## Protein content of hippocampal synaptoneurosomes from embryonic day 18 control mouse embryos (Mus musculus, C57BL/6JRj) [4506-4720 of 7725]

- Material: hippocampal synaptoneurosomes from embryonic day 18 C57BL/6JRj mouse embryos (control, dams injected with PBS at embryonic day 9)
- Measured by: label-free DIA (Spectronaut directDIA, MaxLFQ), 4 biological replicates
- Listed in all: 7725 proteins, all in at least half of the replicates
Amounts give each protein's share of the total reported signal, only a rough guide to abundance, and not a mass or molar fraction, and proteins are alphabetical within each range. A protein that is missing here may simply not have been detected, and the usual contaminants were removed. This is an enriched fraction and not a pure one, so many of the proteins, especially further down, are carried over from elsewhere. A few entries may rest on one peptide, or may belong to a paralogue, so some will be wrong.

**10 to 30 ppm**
{"gene name": "Abhd17a", "accession": "Q99JW1", "protein": "Alpha/beta hydrolase domain-containing protein 17A", "annotated in": "cell membrane and endosome membrane"}
{"gene name": "Abl1", "accession": "P00520", "protein": "Tyrosine-protein kinase ABL1", "annotated in": "cytoplasm and cytoskeleton"}
{"gene name": "Actr1b", "accession": "Q8R5C5", "protein": "Beta-centractin", "annotated in": "cytoplasm and cytoskeleton"}
{"gene name": "Acvr2a", "accession": "P27038", "protein": "Activin receptor type-2A", "annotated in": "cell membrane"}
{"gene name": "Adprs", "accession": "Q8CG72", "protein": "ADP-ribosylhydrolase ARH3", "annotated in": "nucleus and cytoplasm"}
{"gene name": "Afg2a", "accession": "Q3UMC0", "protein": "ATPase family gene 2 protein homolog A", "annotated in": "cytoplasm and mitochondrion"}
{"gene name": "Akt1", "accession": "P31750", "protein": "RAC-alpha serine/threonine-protein kinase", "annotated in": "cytoplasm and nucleus"}
{"gene name": "Alkbh1", "accession": "P0CB42", "protein": "Nucleic acid dioxygenase ALKBH1", "annotated in": "nucleus"}
{"gene name": "Apcdd1", "accession": "Q3U128", "protein": "Protein APCDD1", "annotated in": "cell membrane"}
{"gene name": "Arhgap5", "accession": "P97393", "protein": "Rho GTPase-activating protein 5", "annotated in": "cytoplasm and cell membrane"}
{"gene name": "Arid1b", "accession": "E9Q4N7", "protein": "AT-rich interactive domain-containing protein 1B", "annotated in": "nucleus"}
{"gene name": "Arpin", "accession": "Q9D0A3", "protein": "Arpin", "annotated in": "cell projection and lamellipodium"}
{"gene name": "Ash2l", "accession": "Q91X20", "protein": "Set1/Ash2 histone methyltransferase complex subunit ASH2", "annotated in": "nucleus"}
{"gene name": "Astn2", "accession": "Q80Z10", "protein": "Astrotactin-2", "annotated in": "membrane and perikaryon"}
{"gene name": "Atg12", "accession": "Q9CQY1", "protein": "Ubiquitin-like protein ATG12", "annotated in": "cytoplasm and preautophagosomal structure membrane"}
{"gene name": "Atg16l1", "accession": "Q8C0J2", "protein": "Autophagy-related protein 16-1", "annotated in": "cytoplasm and preautophagosomal structure membrane"}
{"gene name": "Atpsckmt", "accession": "Q9D1Z3", "protein": "ATP synthase subunit C lysine N-methyltransferase", "annotated in": "mitochondrion"}
{"gene name": "Azi2", "accession": "Q9QYP6", "protein": "5-azacytidine-induced protein 2", "annotated in": "cytoplasm"}
{"gene name": "Bcar1", "accession": "Q61140", "protein": "Breast cancer anti-estrogen resistance protein 1", "annotated in": "cell junction and focal adhesion"}
{"gene name": "Bmerb1", "accession": "Q8R1Y2", "protein": "bMERB domain-containing protein 1", "annotated in": ""}
{"gene name": "Cacng4", "accession": "Q9JJV4", "protein": "Voltage-dependent calcium channel gamma-4 subunit", "annotated in": "cell membrane"}
{"gene name": "Capn7", "accession": "Q9R1S8", "protein": "Calpain-7", "annotated in": "nucleus"}
{"gene name": "Ccdc8", "accession": "D3YZV8", "protein": "Coiled-coil domain-containing protein 8 homolog", "annotated in": "cytoplasm and cytoskeleton"}
{"gene name": "Ccdc85c", "accession": "E9Q6B2", "protein": "Coiled-coil domain-containing protein 85C", "annotated in": "cell junction and tight junction"}
{"gene name": "Ccpg1", "accession": "Q640L3", "protein": "Cell cycle progression protein 1", "annotated in": "cytoplasmic granule membrane"}
{"gene name": "Cdkal1", "accession": "Q91WE6", "protein": "Threonylcarbamoyladenosine tRNA methylthiotransferase", "annotated in": "endoplasmic reticulum"}
{"gene name": "Cdr2l", "accession": "A2A6T1", "protein": "Cerebellar degeneration-related protein 2-like", "annotated in": ""}
{"gene name": "Cep97", "accession": "Q9CZ62", "protein": "Centrosomal protein of 97 kDa", "annotated in": "cytoplasm and cytoskeleton"}
{"gene name": "Cetn2", "accession": "Q9R1K9", "protein": "Centrin-2", "annotated in": "cytoplasm and cytoskeleton"}
{"gene name": "Chd8", "accession": "Q09XV5", "protein": "Chromodomain-helicase-DNA-binding protein 8", "annotated in": "nucleus"}
{"gene name": "Cmtr1", "accession": "Q9DBC3", "protein": "Cap-specific mRNA (nucleoside-2'-O-)-methyltransferase 1", "annotated in": "nucleus"}
{"gene name": "Cntn5", "accession": "P68500", "protein": "Contactin-5", "annotated in": "cell membrane"}
{"gene name": "Commd1", "accession": "Q8K4M5", "protein": "COMM domain-containing protein 1", "annotated in": "nucleus and cytoplasm"}
{"gene name": "Commd9", "accession": "Q8K2Q0", "protein": "COMM domain-containing protein 9", "annotated in": "nucleus and cytoplasmic vesicle"}
{"gene name": "Cp", "accession": "Q61147", "protein": "Ceruloplasmin", "annotated in": "secreted"}
{"gene name": "Crlf3", "accession": "Q9Z2L7", "protein": "Cytokine receptor-like factor 3", "annotated in": "cytoplasm"}
{"gene name": "Ctnnbip1", "accession": "Q9JJN6", "protein": "Beta-catenin-interacting protein 1", "annotated in": "cytoplasm and nucleus"}
{"gene name": "Cx3cl1", "accession": "O35188", "protein": "Fractalkine", "annotated in": "cell membrane and secreted"}
{"gene name": "Cyth2", "accession": "P63034", "protein": "Cytohesin-2", "annotated in": "cell membrane and cytoplasm"}
{"gene name": "Dazap1", "accession": "Q9JII5", "protein": "DAZ-associated protein 1", "annotated in": "cytoplasm and nucleus"}
{"gene name": "Ddrgk1", "accession": "Q80WW9", "protein": "DDRGK domain-containing protein 1", "annotated in": "endoplasmic reticulum"}
{"gene name": "Dipk1a", "accession": "Q9D6I7", "protein": "Divergent protein kinase domain 1A", "annotated in": "endoplasmic reticulum"}
{"gene name": "Diras1", "accession": "Q91Z61", "protein": "GTP-binding protein Di-Ras1", "annotated in": "cell membrane"}
{"gene name": "Dmap1", "accession": "Q9JI44", "protein": "DNA methyltransferase 1-associated protein 1", "annotated in": "nucleus and cytoplasm"}
{"gene name": "Dnajc15", "accession": "Q78YY6", "protein": "DnaJ homolog subfamily C member 15", "annotated in": "mitochondrion"}
{"gene name": "Dnajc30", "accession": "P59041", "protein": "DnaJ homolog subfamily C member 30, mitochondrial", "annotated in": "mitochondrion"}
{"gene name": "Dock1", "accession": "Q8BUR4", "protein": "Dedicator of cytokinesis protein 1", "annotated in": "cytoplasm and membrane"}
{"gene name": "Dpp7", "accession": "Q9ET22", "protein": "Dipeptidyl peptidase 2", "annotated in": "lysosome and cytoplasmic vesicle"}
{"gene name": "Dtx3", "accession": "Q80V91", "protein": "Probable E3 ubiquitin-protein ligase DTX3", "annotated in": "cytoplasm"}
{"gene name": "Ebna1bp2", "accession": "Q9D903", "protein": "Probable rRNA-processing protein EBP2", "annotated in": "nucleus and nucleolus"}
{"gene name": "Elfn1", "accession": "Q8C8T7", "protein": "Protein ELFN1", "annotated in": "membrane and cell projection"}
{"gene name": "Elovl2", "accession": "Q9JLJ4", "protein": "Very long chain fatty acid elongase 2", "annotated in": "endoplasmic reticulum"}
{"gene name": "Endod1", "accession": "Q8C522", "protein": "Endonuclease domain-containing 1 protein", "annotated in": "secreted"}
{"gene name": "Exosc6", "accession": "Q8BTW3", "protein": "Exosome complex component MTR3", "annotated in": "cytoplasm and nucleus"}
{"gene name": "Exosc8", "accession": "Q9D753", "protein": "Exosome complex component RRP43", "annotated in": "cytoplasm and nucleus"}
{"gene name": "Ext2", "accession": "P70428", "protein": "Exostosin-2", "annotated in": "Golgi and endoplasmic reticulum"}
{"gene name": "Fads3", "accession": "Q9JJE7", "protein": "Fatty acid desaturase 3", "annotated in": "endoplasmic reticulum"}
{"gene name": "Fam174b", "accession": "Q8K064", "protein": "Membrane protein FAM174B", "annotated in": "cell membrane and Golgi"}
{"gene name": "Fam3a", "accession": "Q9D8T0", "protein": "Protein FAM3A", "annotated in": "secreted"}
{"gene name": "Fbln1", "accession": "Q08879", "protein": "Fibulin-1", "annotated in": "secreted and extracellular space"}
{"gene name": "Fbxo11", "accession": "Q7TPD1", "protein": "F-box only protein 11", "annotated in": "nucleus and chromosome"}
{"gene name": "Fcho2", "accession": "Q3UQN2", "protein": "F-BAR domain only protein 2", "annotated in": "membrane and clathrin-coated pit"}
{"gene name": "Fig4", "accession": "Q91WF7", "protein": "Polyphosphoinositide phosphatase", "annotated in": "endosome membrane"}
{"gene name": "Flt1", "accession": "P35969", "protein": "Vascular endothelial growth factor receptor 1", "annotated in": "cell membrane and endosome"}
{"gene name": "Flvcr1", "accession": "B2RXV4", "protein": "Choline/ethanolamine transporter FLVCR1", "annotated in": "cell membrane and mitochondrion"}
{"gene name": "Frg1", "accession": "P97376", "protein": "Protein FRG1", "annotated in": "nucleus and cajal body"}
{"gene name": "Fstl1", "accession": "Q62356", "protein": "Follistatin-related protein 1", "annotated in": "secreted"}
{"gene name": "Gab1", "accession": "Q9QYY0", "protein": "GRB2-associated-binding protein 1", "annotated in": ""}
{"gene name": "Galnt14", "accession": "Q8BVG5", "protein": "Polypeptide N-acetylgalactosaminyltransferase 14", "annotated in": "Golgi"}
{"gene name": "Gas7", "accession": "Q60780", "protein": "Growth arrest-specific protein 7", "annotated in": "cytoplasm"}
{"gene name": "Gatad2b", "accession": "Q8VHR5", "protein": "Transcriptional repressor p66-beta", "annotated in": "nucleus and chromosome"}
{"gene name": "Gkap1", "accession": "Q9JMB0", "protein": "G kinase-anchoring protein 1", "annotated in": "Golgi"}
{"gene name": "Gng4", "accession": "P50153", "protein": "Guanine nucleotide-binding protein G(I)/G(S)/G(O) subunit gamma-4", "annotated in": "cell membrane"}
{"gene name": "Gnpda1", "accession": "O88958", "protein": "Glucosamine-6-phosphate deaminase 1", "annotated in": "cytoplasm"}
{"gene name": "Gtf2h5", "accession": "Q8K2X8", "protein": "General transcription factor IIH subunit 5", "annotated in": "nucleus and cytoplasm"}
{"gene name": "Hectd2", "accession": "Q8CDU6", "protein": "Probable E3 ubiquitin-protein ligase HECTD2", "annotated in": ""}
{"gene name": "Hint3", "accession": "Q9CPS6", "protein": "Adenosine 5'-monophosphoramidase HINT3", "annotated in": "cytoplasm and nucleus"}
{"gene name": "Hivep2", "accession": "Q3UHF7", "protein": "Transcription factor HIVEP2", "annotated in": "nucleus"}
{"gene name": "Hnrnpul2", "accession": "Q00PI9", "protein": "Heterogeneous nuclear ribonucleoprotein U-like protein 2", "annotated in": "nucleus"}
{"gene name": "Hpcal1", "accession": "P62748", "protein": "Hippocalcin-like protein 1", "annotated in": "membrane"}
{"gene name": "Htra1", "accession": "Q9R118", "protein": "Serine protease HTRA1", "annotated in": "cell membrane and secreted"}
{"gene name": "Ift140", "accession": "E9PY46", "protein": "Intraflagellar transport protein 140 homolog", "annotated in": "cytoplasm and cytoskeleton"}
{"gene name": "Irf2bp2", "accession": "E9Q1P8", "protein": "Interferon regulatory factor 2-binding protein 2", "annotated in": "cytoplasm and nucleus"}
{"gene name": "Irf2bpl", "accession": "Q8K3X4", "protein": "Probable E3 ubiquitin-protein ligase IRF2BPL", "annotated in": "nucleus"}
{"gene name": "Itga3", "accession": "Q62470", "protein": "Integrin alpha-3", "annotated in": "cell membrane and cell projection"}
{"gene name": "Itga4", "accession": "Q00651", "protein": "Integrin alpha-4", "annotated in": "membrane"}
{"gene name": "Jag1", "accession": "Q9QXX0", "protein": "Protein jagged-1", "annotated in": "membrane and cell membrane"}
{"gene name": "Kdm1a", "accession": "Q6ZQ88", "protein": "Lysine-specific histone demethylase 1A", "annotated in": "nucleus and chromosome"}
{"gene name": "Lamtor3", "accession": "O88653", "protein": "Ragulator complex protein LAMTOR3", "annotated in": "late endosome membrane"}
{"gene name": "Lgr4", "accession": "A2ARI4", "protein": "Leucine-rich repeat-containing G-protein coupled receptor 4", "annotated in": "cell membrane"}
{"gene name": "Limd2", "accession": "Q8BGB5", "protein": "LIM domain-containing protein 2", "annotated in": "cytoplasm and nucleus"}
{"gene name": "Lrch3", "accession": "Q8BVU0", "protein": "DISP complex protein LRCH3", "annotated in": "cytoplasm"}
{"gene name": "Lrrc75a", "accession": "Q7TSF4", "protein": "Leucine-rich repeat-containing protein 75A", "annotated in": ""}
{"gene name": "Lyn", "accession": "P25911", "protein": "Tyrosine-protein kinase Lyn", "annotated in": "cell membrane and nucleus"}
{"gene name": "Map4k5", "accession": "Q8BPM2", "protein": "Mitogen-activated protein kinase kinase kinase kinase 5", "annotated in": "cytoplasm"}
{"gene name": "Marchf6", "accession": "Q6ZQ89", "protein": "E3 ubiquitin-protein ligase MARCHF6", "annotated in": "endoplasmic reticulum"}
{"gene name": "Masp1", "accession": "P98064", "protein": "Mannan-binding lectin serine protease 1", "annotated in": "secreted"}
{"gene name": "Mcrip1", "accession": "Q3UGS4", "protein": "Mapk-regulated corepressor-interacting protein 1", "annotated in": "nucleus and cytoplasm"}
{"gene name": "Med28", "accession": "Q920D3", "protein": "Mediator of RNA polymerase II transcription subunit 28", "annotated in": "nucleus and cytoplasm"}
{"gene name": "Mettl26", "accession": "Q9DCS2", "protein": "Methyltransferase-like 26", "annotated in": ""}
{"gene name": "Mme", "accession": "Q61391", "protein": "Neprilysin", "annotated in": "cell membrane"}
{"gene name": "Mmp15", "accession": "O54732", "protein": "Matrix metalloproteinase-15", "annotated in": "membrane"}
{"gene name": "Mpi", "accession": "Q924M7", "protein": "Mannose-6-phosphate isomerase", "annotated in": "cytoplasm"}
{"gene name": "Mrc2", "accession": "Q64449", "protein": "C-type mannose receptor 2", "annotated in": "membrane"}
{"gene name": "Mrm1", "accession": "Q99J25", "protein": "rRNA methyltransferase 1, mitochondrial", "annotated in": "mitochondrion"}
{"gene name": "Mt2", "accession": "P02798", "protein": "Metallothionein-2", "annotated in": ""}
{"gene name": "Mta1", "accession": "Q8K4B0", "protein": "Metastasis-associated protein MTA1", "annotated in": "nucleus and cytoplasm"}
{"gene name": "Nat10", "accession": "Q8K224", "protein": "RNA cytidine acetyltransferase", "annotated in": "nucleus and nucleolus"}
{"gene name": "Nol9", "accession": "Q3TZX8", "protein": "Polynucleotide 5'-hydroxyl-kinase NOL9", "annotated in": "nucleus and nucleolus"}
{"gene name": "Nuak1", "accession": "Q641K5", "protein": "NUAK family SNF1-like kinase 1", "annotated in": "nucleus and cytoplasm"}
{"gene name": "Nxn", "accession": "P97346", "protein": "Nucleoredoxin", "annotated in": "cytoplasm and cytosol"}
{"gene name": "Nxph1", "accession": "Q61200", "protein": "Neurexophilin-1", "annotated in": "secreted"}
{"gene name": "Omg", "accession": "Q63912", "protein": "Oligodendrocyte-myelin glycoprotein", "annotated in": "cell membrane"}
{"gene name": "Oxsm", "accession": "Q9D404", "protein": "3-oxoacyl-[acyl-carrier-protein] synthase, mitochondrial", "annotated in": "mitochondrion"}
{"gene name": "P3h1", "accession": "Q3V1T4", "protein": "Prolyl 3-hydroxylase 1", "annotated in": "endoplasmic reticulum and secreted"}
{"gene name": "Patl1", "accession": "Q3TC46", "protein": "Protein PAT1 homolog 1", "annotated in": "cytoplasm and p-body"}
{"gene name": "Pcid2", "accession": "Q8BFV2", "protein": "PCI domain-containing protein 2", "annotated in": "cytoplasm and nucleus"}
{"gene name": "Phactr4", "accession": "Q501J7", "protein": "Phosphatase and actin regulator 4", "annotated in": "cytoplasm and cell projection"}
{"gene name": "Pick1", "accession": "Q62083", "protein": "PRKCA-binding protein", "annotated in": "cytoplasm and perinuclear region"}
{"gene name": "Pigw", "accession": "Q8C398", "protein": "Glucosaminyl-phosphatidylinositol-acyltransferase PIGW", "annotated in": "endoplasmic reticulum"}
{"gene name": "Pmm1", "accession": "O35621", "protein": "Phosphomannomutase 1", "annotated in": "cytoplasm"}
{"gene name": "Polr2a", "accession": "P08775", "protein": "DNA-directed RNA polymerase II subunit RPB1", "annotated in": "nucleus and cytoplasm"}
{"gene name": "Ppih", "accession": "Q9D868", "protein": "Peptidyl-prolyl cis-trans isomerase H", "annotated in": "nucleus and cytoplasm"}
{"gene name": "Ppil1", "accession": "Q9D0W5", "protein": "Peptidyl-prolyl cis-trans isomerase-like 1", "annotated in": "nucleus"}
{"gene name": "Ppp1r13b", "accession": "Q62415", "protein": "Apoptosis-stimulating of p53 protein 1", "annotated in": "cytoplasm and nucleus"}
{"gene name": "Ppp1r13l", "accession": "Q5I1X5", "protein": "RelA-associated inhibitor", "annotated in": "cytoplasm and nucleus"}
{"gene name": "Ppp2r5b", "accession": "Q6PD28", "protein": "Serine/threonine-protein phosphatase 2A 56 kDa regulatory subunit beta isoform", "annotated in": "cytoplasm"}
{"gene name": "Ppp4r3a", "accession": "Q6P2K6", "protein": "Serine/threonine-protein phosphatase 4 regulatory subunit 3A", "annotated in": "cytoplasm and cytoskeleton"}
{"gene name": "Prkaa2", "accession": "Q8BRK8", "protein": "5'-AMP-activated protein kinase catalytic subunit alpha-2", "annotated in": "cytoplasm and nucleus"}
{"gene name": "Prkdc", "accession": "P97313", "protein": "DNA-dependent protein kinase catalytic subunit", "annotated in": "nucleus and nucleolus"}
{"gene name": "Prmt3", "accession": "Q922H1", "protein": "Protein arginine N-methyltransferase 3", "annotated in": "cytoplasm and cytosol"}
{"gene name": "Psen2", "accession": "Q61144", "protein": "Presenilin-2", "annotated in": "endoplasmic reticulum and Golgi"}
{"gene name": "Psme4", "accession": "Q5SSW2", "protein": "Proteasome activator complex subunit 4", "annotated in": "cytoplasm and cytosol"}
{"gene name": "Ptbp3", "accession": "Q8BHD7", "protein": "Polypyrimidine tract-binding protein 3", "annotated in": ""}
{"gene name": "Ptpro", "accession": "E9Q612", "protein": "Receptor-type tyrosine-protein phosphatase O", "annotated in": "membrane"}
{"gene name": "Q8R092", "accession": "Q8R092", "protein": "Protein C1orf43 homolog", "annotated in": "membrane and Golgi"}
{"gene name": "Q9CWU4", "accession": "Q9CWU4", "protein": "UPF0690 protein C1orf52 homolog", "annotated in": ""}
{"gene name": "Rab13", "accession": "Q9DD03", "protein": "Ras-related protein Rab-13", "annotated in": "cell membrane and cytoplasmic vesicle membrane"}
{"gene name": "Rab3gap1", "accession": "Q80UJ7", "protein": "Rab3 GTPase-activating protein catalytic subunit", "annotated in": "cytoplasm and endoplasmic reticulum"}
{"gene name": "Rab5if", "accession": "Q9CQT9", "protein": "GEL complex subunit OPTI", "annotated in": "endoplasmic reticulum and mitochondrion"}
{"gene name": "Rabgef1", "accession": "Q9JM13", "protein": "Rab5 GDP/GTP exchange factor", "annotated in": "cytoplasm and early endosome"}
{"gene name": "Rac2", "accession": "Q05144", "protein": "Ras-related C3 botulinum toxin substrate 2", "annotated in": "cytoplasm and membrane"}
{"gene name": "Rasa2", "accession": "P58069", "protein": "Ras GTPase-activating protein 2", "annotated in": "cell membrane"}
{"gene name": "Rassf2", "accession": "Q8BMS9", "protein": "Ras association domain-containing protein 2", "annotated in": "nucleus and cytoplasm"}
{"gene name": "Rbbp7", "accession": "Q60973", "protein": "Histone-binding protein RBBP7", "annotated in": "nucleus"}
{"gene name": "Rell1", "accession": "Q8K2J7", "protein": "RELT-like protein 1", "annotated in": "cell membrane"}
{"gene name": "Rexo2", "accession": "Q9D8S4", "protein": "Oligoribonuclease, mitochondrial", "annotated in": "mitochondrion and cytoplasm"}
{"gene name": "Rfc4", "accession": "Q99J62", "protein": "Replication factor C subunit 4", "annotated in": "nucleus"}
{"gene name": "Rgs17", "accession": "Q9QZB0", "protein": "Regulator of G-protein signaling 17", "annotated in": "membrane and synapse"}
{"gene name": "Rnasel", "accession": "Q05921", "protein": "2-5A-dependent ribonuclease", "annotated in": "cytoplasm and mitochondrion"}
{"gene name": "Rnf150", "accession": "Q5DTZ6", "protein": "RING finger protein 150", "annotated in": "membrane"}
{"gene name": "Rnf220", "accession": "Q6PDX6", "protein": "E3 ubiquitin-protein ligase Rnf220", "annotated in": "cytoplasm and nucleus"}
{"gene name": "Rpap3", "accession": "Q9D706", "protein": "RNA polymerase II-associated protein 3", "annotated in": ""}
{"gene name": "Rprd1a", "accession": "Q8VDS4", "protein": "Regulation of nuclear pre-mRNA domain-containing protein 1A", "annotated in": "nucleus"}
{"gene name": "Rpusd3", "accession": "Q14AI6", "protein": "Mitochondrial mRNA pseudouridine synthase Rpusd3", "annotated in": "mitochondrion"}
{"gene name": "Rrs1", "accession": "Q9CYH6", "protein": "Ribosome biogenesis regulatory protein homolog", "annotated in": "nucleus and nucleolus"}
{"gene name": "Rwdd4", "accession": "Q9CPR1", "protein": "RWD domain-containing protein 4", "annotated in": ""}
{"gene name": "S1pr1", "accession": "O08530", "protein": "Sphingosine 1-phosphate receptor 1", "annotated in": "cell membrane and endosome"}
{"gene name": "Samd14", "accession": "Q8K070", "protein": "Sterile alpha motif domain-containing protein 14", "annotated in": ""}
{"gene name": "Sanbr", "accession": "Q68FF0", "protein": "SANT and BTB domain regulator of class switch recombination", "annotated in": ""}
{"gene name": "Sema6a", "accession": "O35464", "protein": "Semaphorin-6A", "annotated in": "cell membrane"}
{"gene name": "Sema6d", "accession": "Q76KF0", "protein": "Semaphorin-6D", "annotated in": "cell membrane"}
{"gene name": "Setdb1", "accession": "O88974", "protein": "Histone-lysine N-methyltransferase SETDB1", "annotated in": "nucleus and chromosome"}
{"gene name": "Shisa2", "accession": "Q8QZV2", "protein": "Protein shisa-2 homolog", "annotated in": "endoplasmic reticulum"}
{"gene name": "Slain1", "accession": "Q68FF7", "protein": "SLAIN motif-containing protein 1", "annotated in": "cytoplasm and cytoskeleton"}
{"gene name": "Slc17a6", "accession": "Q8BLE7", "protein": "Vesicular glutamate transporter 2", "annotated in": "cytoplasmic vesicle and secretory vesicle"}
{"gene name": "Slc1a6", "accession": "O35544", "protein": "Excitatory amino acid transporter 4", "annotated in": "cell membrane"}
{"gene name": "Slc24a3", "accession": "Q99PD7", "protein": "Sodium/potassium/calcium exchanger 3", "annotated in": "cell membrane"}
{"gene name": "Slc39a1", "accession": "Q9QZ03", "protein": "Zinc transporter ZIP1", "annotated in": "cell membrane and endoplasmic reticulum"}
{"gene name": "Slc7a2", "accession": "P18581", "protein": "Cationic amino acid transporter 2", "annotated in": "cell membrane"}
{"gene name": "Sltm", "accession": "Q8CH25", "protein": "SAFB-like transcription modulator", "annotated in": "nucleus"}
{"gene name": "Smad1", "accession": "P70340", "protein": "Mothers against decapentaplegic homolog 1", "annotated in": "cytoplasm and nucleus"}
{"gene name": "Smad4", "accession": "P97471", "protein": "Mothers against decapentaplegic homolog 4", "annotated in": "cytoplasm and nucleus"}
{"gene name": "Smarca1", "accession": "Q6PGB8", "protein": "SWI/SNF-related matrix-associated actin-dependent regulator of chromatin subfamily A member 1", "annotated in": "nucleus"}
{"gene name": "Snx4", "accession": "Q91YJ2", "protein": "Sorting nexin-4", "annotated in": "early endosome and early endosome membrane"}
{"gene name": "Sphk2", "accession": "Q9JIA7", "protein": "Sphingosine kinase 2", "annotated in": "lysosome and cytoplasm"}
{"gene name": "Spred3", "accession": "Q6P6N5", "protein": "Sprouty-related, EVH1 domain-containing protein 3", "annotated in": "cell membrane"}
{"gene name": "Srp19", "accession": "Q9D7A6", "protein": "Signal recognition particle 19 kDa protein", "annotated in": "cytoplasm and nucleus"}
{"gene name": "Stk16", "accession": "O88697", "protein": "Serine/threonine-protein kinase 16", "annotated in": "cytoplasm and perinuclear region"}
{"gene name": "Supt16h", "accession": "Q920B9", "protein": "FACT complex subunit SPT16", "annotated in": "nucleus and chromosome"}
{"gene name": "Supt4h1a/Supt4h1b", "accession": "P63271", "protein": "Transcription elongation factor SPT4-A", "annotated in": "nucleus"}
{"gene name": "Supt5h", "accession": "O55201", "protein": "Transcription elongation factor SPT5", "annotated in": "nucleus"}
{"gene name": "Surf6", "accession": "P70279", "protein": "Surfeit locus protein 6", "annotated in": "nucleus and nucleoplasm"}
{"gene name": "Tarbp2", "accession": "P97473", "protein": "RISC-loading complex subunit TARBP2", "annotated in": "cytoplasm and perinuclear region"}
{"gene name": "Tbc1d12", "accession": "Q6A039", "protein": "TBC1 domain family member 12", "annotated in": "endosome"}
{"gene name": "Tcf25", "accession": "Q8R3L2", "protein": "Ribosome quality control complex subunit TCF25", "annotated in": "nucleus and cytoplasm"}
{"gene name": "Ten1", "accession": "Q9D7K2", "protein": "CST complex subunit TEN1", "annotated in": "nucleus and chromosome"}
{"gene name": "Tmed5", "accession": "Q9CXE7", "protein": "Transmembrane emp24 domain-containing protein 5", "annotated in": "endoplasmic reticulum and Golgi"}
{"gene name": "Tmem115", "accession": "Q9WUH1", "protein": "Transmembrane protein 115", "annotated in": "Golgi"}
{"gene name": "Tmem168", "accession": "Q91VX9", "protein": "Transmembrane protein 168", "annotated in": "nucleus"}
{"gene name": "Tmem205", "accession": "Q91XE8", "protein": "Transmembrane protein 205", "annotated in": "membrane"}
{"gene name": "Tmem222", "accession": "Q8BVA2", "protein": "Transmembrane protein 222", "annotated in": "membrane and cell projection"}
{"gene name": "Tmem242", "accession": "Q8VCR3", "protein": "Transmembrane protein 242", "annotated in": "mitochondrion"}
{"gene name": "Tmem256", "accession": "Q5F285", "protein": "Transmembrane protein 256", "annotated in": "membrane"}
{"gene name": "Tmem260", "accession": "Q8BMD6", "protein": "Protein O-mannosyl-transferase TMEM260", "annotated in": "endoplasmic reticulum"}
{"gene name": "Tmem39b", "accession": "Q810L4", "protein": "Transmembrane protein 39B", "annotated in": "endoplasmic reticulum"}
{"gene name": "Tmem41b", "accession": "Q8K1A5", "protein": "Transmembrane protein 41B", "annotated in": "endoplasmic reticulum and endomembrane system"}
{"gene name": "Tmlhe", "accession": "Q91ZE0", "protein": "Trimethyllysine dioxygenase, mitochondrial", "annotated in": "mitochondrion"}
{"gene name": "Tpgs1", "accession": "Q99MS8", "protein": "Tubulin polyglutamylase complex subunit 1", "annotated in": "cytoplasm and cytoskeleton"}
{"gene name": "Tpr", "accession": "F6ZDS4", "protein": "Nucleoprotein TPR", "annotated in": "nucleus and nuclear pore complex"}
{"gene name": "Traf3", "accession": "Q60803", "protein": "TNF receptor-associated factor 3", "annotated in": "cytoplasm and endosome"}
{"gene name": "Txndc17", "accession": "Q9CQM5", "protein": "Thioredoxin domain-containing protein 17", "annotated in": "cytoplasm"}
{"gene name": "Ube2v2", "accession": "Q9D2M8", "protein": "Ubiquitin-conjugating enzyme E2 variant 2", "annotated in": ""}
{"gene name": "Vamp8", "accession": "O70404", "protein": "Vesicle-associated membrane protein 8", "annotated in": "lysosome and late endosome membrane"}
{"gene name": "Vrk1", "accession": "Q80X41", "protein": "Serine/threonine-protein kinase VRK1", "annotated in": "nucleus and cytoplasm"}
{"gene name": "Vstm2b", "accession": "Q9JME9", "protein": "V-set and transmembrane domain-containing protein 2B", "annotated in": "membrane"}
{"gene name": "Wars2", "accession": "Q9CYK1", "protein": "Tryptophan--tRNA ligase, mitochondrial", "annotated in": "mitochondrion"}
{"gene name": "Wasf3", "accession": "Q8VHI6", "protein": "Actin-binding protein WASF3", "annotated in": "cytoplasm and cytoskeleton"}
{"gene name": "Wdr41", "accession": "Q3UDP0", "protein": "WD repeat-containing protein 41", "annotated in": "cytoplasm"}
{"gene name": "Wdr45b", "accession": "Q9CR39", "protein": "WD repeat domain phosphoinositide-interacting protein 3", "annotated in": "preautophagosomal structure and lysosome"}
{"gene name": "Wrnip1", "accession": "Q91XU0", "protein": "ATPase WRNIP1", "annotated in": "nucleus and cytoplasm"}
{"gene name": "Zdhhc2", "accession": "P59267", "protein": "Palmitoyltransferase ZDHHC2", "annotated in": "postsynaptic density and postsynaptic recycling endosome membrane"}
{"gene name": "Zmynd15", "accession": "Q8C0R7", "protein": "Zinc finger MYND domain-containing protein 15", "annotated in": "nucleus and cytoplasm"}
{"gene name": "Znf598", "accession": "Q80YR4", "protein": "E3 ubiquitin-protein ligase ZNF598", "annotated in": "cytoplasm and cytosol"}
{"gene name": "Zpr1", "accession": "Q62384", "protein": "Zinc finger protein ZPR1", "annotated in": "nucleus and cytoplasm"}